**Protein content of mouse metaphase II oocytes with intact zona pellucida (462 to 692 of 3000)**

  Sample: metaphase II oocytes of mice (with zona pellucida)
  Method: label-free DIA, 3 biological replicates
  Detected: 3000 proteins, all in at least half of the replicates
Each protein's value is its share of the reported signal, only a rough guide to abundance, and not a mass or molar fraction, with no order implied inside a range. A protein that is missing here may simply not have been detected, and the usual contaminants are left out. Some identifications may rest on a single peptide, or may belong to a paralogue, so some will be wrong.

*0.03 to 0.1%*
symbol	name
Adk	Adenosine kinase
Akap1	A-kinase anchor protein 1, mitochondrial
Ap1b1	AP-1 complex subunit beta-1
Cdk1	Cyclin-dependent kinase 1
Chchd6	MICOS complex subunit Mic25
Chdh	Choline dehydrogenase, mitochondrial
Copg2	Coatomer subunit gamma-2
Ddx1	ATP-dependent RNA helicase DDX1
Ecpas	Proteasome adapter and scaffold protein ECM29
Eif6	Eukaryotic translation initiation factor 6
Gfus	GDP-L-fucose synthase
Lamb1	Laminin subunit beta-1
Lamp1	Lysosome-associated membrane glycoprotein 1
Pank2	Pantothenate kinase 2, mitochondrial
Pkp1	Plakophilin-1
Polr2d	DNA-directed RNA polymerase II subunit RPB4
Rpl23	Large ribosomal subunit protein uL14
Sub1	Activated RNA polymerase II transcriptional coactivator p15
Tpi1	Triosephosphate isomerase
Ubr4	E3 ubiquitin-protein ligase UBR4
Zfpl1	Zinc finger protein-like 1

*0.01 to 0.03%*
symbol	protein
Aco1	Cytoplasmic aconitate hydratase
Aco2	Aconitate hydratase, mitochondrial
Acot8	Acyl-coenzyme A thioesterase 8
Acsl1	Long-chain-fatty-acid--CoA ligase 1
Actr2	Actin-related protein 2
Actr3	Actin-related protein 3
Adh5	Alcohol dehydrogenase class-3
Adprh	ADP-ribosylhydrolase ARH1
Ahcy	Adenosylhomocysteinase
Anxa2	Annexin A2
Ap2m1	AP-2 complex subunit mu
Apoo	MICOS complex subunit Mic26
Arcn1	Coatomer subunit delta
Arpc3	Actin-related protein 2/3 complex subunit 3
Arpc4	Actin-related protein 2/3 complex subunit 4
Aspm	Abnormal spindle-like microcephaly-associated protein homolog
Aspscr1	Tether containing UBX domain for GLUT4
Atad1	Outer mitochondrial transmembrane helix translocase
Atg12	Ubiquitin-like protein ATG12
Atg16l1	Autophagy-related protein 16-1
Atl1	Atlastin-1
Atp1a1	Sodium/potassium-transporting ATPase subunit alpha-1
Atp6ap2	Renin receptor
Atp6v1c1	V-type proton ATPase subunit C 1
Bmp15	Bone morphogenetic protein 15
Bola2	BolA-like protein 2
Capzb	F-actin-capping protein subunit beta
Carhsp1	Calcium-regulated heat stable protein 1
Cars1	Cysteine--tRNA ligase, cytoplasmic
Ccdc6	Coiled-coil domain-containing protein 6
Cdk5	Cyclin-dependent kinase 5
Cgn	Cingulin
Chadl	Chondroadherin-like protein
Chek1	Serine/threonine-protein kinase Chk1
Cit	Citron Rho-interacting kinase
Ckap5	Cytoskeleton-associated protein 5
Clta	Clathrin light chain A
Cltb	Clathrin light chain B
Cops2	COP9 signalosome complex subunit 2
Cops3	COP9 signalosome complex subunit 3
Cops6	COP9 signalosome complex subunit 6
Cops8	COP9 signalosome complex subunit 8
Coro1c	Coronin-1C
Cox6b1	Cytochrome c oxidase subunit 6B1
Cttn	Src substrate cortactin
Cyc1	Cytochrome c1, heme protein, mitochondrial
Dcun1d1	DCN1-like protein 1
Ddi2	Protein DDI1 homolog 2
Diaph1	Protein diaphanous homolog 1
Dnaja4	DnaJ homolog subfamily A member 4
Dstn	Destrin
E330034G19Rik	Uncharacterized protein
Ebpl	Emopamil-binding protein-like
Eef2k	Eukaryotic elongation factor 2 kinase
Eif1a/Eif1ax	Eukaryotic translation initiation factor 1A
Eif2s1	Eukaryotic translation initiation factor 2 subunit 1
Eif4b	Eukaryotic translation initiation factor 4B
Eif4e3	Eukaryotic translation initiation factor 4E type 3
Eif4g1	Eukaryotic translation initiation factor 4 gamma 1
Eif5	Eukaryotic translation initiation factor 5
Elobl	Elongin-B
Erp29	Endoplasmic reticulum resident protein 29
Etfb	Electron transfer flavoprotein subunit beta
Fam162a	Protein FAM162A
Fam3c	Protein FAM3C
G3bp2	Ras GTPase-activating protein-binding protein 2
Gars1	Glycine--tRNA ligase
Glrx3	Glutaredoxin-3
Gspt1	Eukaryotic peptide chain release factor GTP-binding subunit ERF3A
Gys1	Glycogen [starch] synthase, muscle
Hadha	Trifunctional enzyme subunit alpha, mitochondrial
Hars1	Histidine--tRNA ligase, cytoplasmic
Hook1	Protein Hook homolog 1
Hsd17b8	(3R)-3-hydroxyacyl-CoA dehydrogenase
Hspa4l	Heat shock 70 kDa protein 4L
Iah1	Isoamyl acetate-hydrolyzing esterase 1 homolog
Iars1	Isoleucine--tRNA ligase, cytoplasmic
Idh1	Isocitrate dehydrogenase [NADP] cytoplasmic
Idh3b	Isocitrate dehydrogenase [NAD] subunit, mitochondrial
Igbp1	Immunoglobulin-binding protein 1
Ipo5	Importin-5
Jpt2	Jupiter microtubule associated homolog 2
Kdm2b	Lysine-specific demethylase 2B
Khdc1a/Khdc1c	KH homology domain-containing protein 1A
Kif23	Kinesin-like protein KIF23
Kpna7	Importin subunit alpha-8
Lancl1	Glutathione S-transferase LANCL1
Lbr	Delta(14)-sterol reductase LBR
Lsm7	U6 snRNA-associated Sm-like protein LSm7
Lypla1	Acyl-protein thioesterase 1
Mad2l1	Mitotic spindle assembly checkpoint protein MAD2A
Mapk1	Mitogen-activated protein kinase 1
Mms19	MMS19 nucleotide excision repair protein homolog
Mtco2	Cytochrome c oxidase subunit 2
Myh11	Myosin-11
Naa50	N-alpha-acetyltransferase 50
Ncbp2as2	Ncbp2 antisense 2 (head to head)
Nccrp1	F-box only protein 50
Ncl	Nucleolin
Ndufs1	NADH-ubiquinone oxidoreductase 75 kDa subunit, mitochondrial
Nipsnap1	Protein NipSnap homolog 1
Nlrp4b	NACHT, LRR and PYD domains-containing protein 4B
Opa1	Dynamin-like GTPase OPA1, mitochondrial
Pa2g4	Proliferation-associated protein 2G4
Pacsin2	Protein kinase C and casein kinase substrate in neurons protein 2
Paip2b	Polyadenylate-binding protein-interacting protein 2B
Pcbp2	Poly(rC)-binding protein 2
Pcbp3	Poly(rC)-binding protein 3
Pdha1	Pyruvate dehydrogenase E1 component subunit alpha, somatic form, mitochondrial
Pdxdc1	Pyridoxal-dependent decarboxylase domain-containing protein 1
Pfdn6	Prefoldin subunit 6
Pfkl	ATP-dependent 6-phosphofructokinase, liver type
Pfn2	Profilin-2
Pgam1	Phosphoglycerate mutase 1
Pgam5	Serine/threonine-protein phosphatase PGAM5, mitochondrial
Pgp	Glycerol-3-phosphate phosphatase
Pgrmc2	Membrane-associated progesterone receptor component 2
Pik3r1	Phosphatidylinositol 3-kinase regulatory subunit alpha
Pitrm1	Presequence protease, mitochondrial
Plat	Tissue-type plasminogen activator
Plxnb2	Plexin-B2
Ppp2ca	Serine/threonine-protein phosphatase 2A catalytic subunit alpha isoform
Psma6	Proteasome subunit alpha type-6
Psma7	Proteasome subunit alpha type-7
Psmb4	Proteasome subunit beta type-4
Psmc1	26S proteasome regulatory subunit 4
Psmc2	26S proteasome regulatory subunit 7
Psmd11	26S proteasome non-ATPase regulatory subunit 11
Ptbp2	Polypyrimidine tract-binding protein 2
Ptpn11	Tyrosine-protein phosphatase non-receptor type 11
Ptpn18	Tyrosine-protein phosphatase non-receptor type 18
Qdpr	Dihydropteridine reductase
Rab2a	Ras-related protein Rab-2A
Rab5b	Ras-related protein Rab-5B
Rab5c	Ras-related protein Rab-5C
Rala	Ras-related protein Ral-A
Rars1	Arginine--tRNA ligase, cytoplasmic
Rbbp4	Histone-binding protein RBBP4
Rdh11	Retinol dehydrogenase 11
Rfpl4a	Ret finger protein-like 4A
Rmdn3	Regulator of microtubule dynamics protein 3
Rnf114	E3 ubiquitin-protein ligase RNF114
Rpl10	Large ribosomal subunit protein uL16
Rpl12	Large ribosomal subunit protein uL11
Rpl13a	Large ribosomal subunit protein uL13
Rpl14	Large ribosomal subunit protein eL14
Rpl19	Large ribosomal subunit protein eL19
Rpl22	Large ribosomal subunit protein eL22
Rpl27	Large ribosomal subunit protein eL27
Rpl34	Large ribosomal subunit protein eL34
Rpl4	Large ribosomal subunit protein uL4
Rpl9	Large ribosomal subunit protein uL6
Rps10	Small ribosomal subunit protein eS10
Rps12	Small ribosomal subunit protein eS12
Rps15a	Small ribosomal subunit protein uS8
Rps16	Small ribosomal subunit protein uS9
Rps18	Small ribosomal subunit protein uS13
Rps19	Small ribosomal subunit protein eS19
Rps26	Small ribosomal subunit protein eS26
Rps3a	Small ribosomal subunit protein eS1
Rrm2b	Ribonucleoside-diphosphate reductase subunit M2 B
RTRAF	RNA transcription, translation and transport factor protein
Ruvbl1	RuvB-like 1
Ruvbl2	RuvB-like 2
Sacm1l	Phosphatidylinositol-3-phosphatase SAC1
Sart3	Spliceosome associated factor 3, U4/U6 recycling protein
Scfd1	Sec1 family domain-containing protein 1
Sdhb	Succinate dehydrogenase [ubiquinone] iron-sulfur subunit, mitochondrial
Sec22b	Vesicle-trafficking protein SEC22b
Sec23a	Protein transport protein Sec23A
Sel1l	Protein sel-1 homolog 1
Serbp1	SERPINE1 mRNA-binding protein 1
Ski	Ski oncogene
Slc25a1	Tricarboxylate transport protein, mitochondrial
Slc38a5	Sodium-coupled neutral amino acid transporter 5
Snd1	Staphylococcal nuclease domain-containing protein 1
Snx3	Sorting nexin-3
Srsf2	Serine/arginine-rich splicing factor 2
Stom	Stomatin
Stoml2	Stomatin-like protein 2, mitochondrial
Strn	Striatin
Stx17	Syntaxin-17
Tacc2	Transforming acidic coiled-coil-containing protein 2
Tcl1b2	Protein TCL1B2
Tm9sf2	Transmembrane 9 superfamily member 2
Trim28	Transcription intermediary factor 1-beta
Tspan3	Tetraspanin-3
Tubb2a	Tubulin beta-2A chain
Tubb4a	Tubulin beta-4A chain
Tusc3	Dolichyl-diphosphooligosaccharide--protein glycosyltransferase subunit TUSC3
Txndc12	Thioredoxin domain-containing protein 12
Txnl1	Thioredoxin-like protein 1
Uba2	SUMO-activating enzyme subunit 2
Uba6	Ubiquitin-like modifier-activating enzyme 6
Ube2n	Ubiquitin-conjugating enzyme E2 N
Ube2q2l	E2 ubiquitin-conjugating enzyme
Ube2v1	Ubiquitin-conjugating enzyme E2 variant 1
Uchl3	Ubiquitin carboxyl-terminal hydrolase isozyme L3
Upf1	Regulator of nonsense transcripts 1
Uqcrc2	Cytochrome b-c1 complex subunit 2, mitochondrial
Uqcrq	Cytochrome b-c1 complex subunit 8
Usp5	Ubiquitin carboxyl-terminal hydrolase 5
Usp7	Ubiquitin carboxyl-terminal hydrolase 7
Vapb	Vesicle-associated membrane protein-associated protein B
Vbp1	Prefoldin subunit 3
Vps26a	Vacuolar protein sorting-associated protein 26A
Vps4a	Vacuolar protein sorting-associated protein 4A
Vta1	Vacuolar protein sorting-associated protein VTA1 homolog
Ywhah	14-3-3 protein eta
Zpr1	Zinc finger protein ZPR1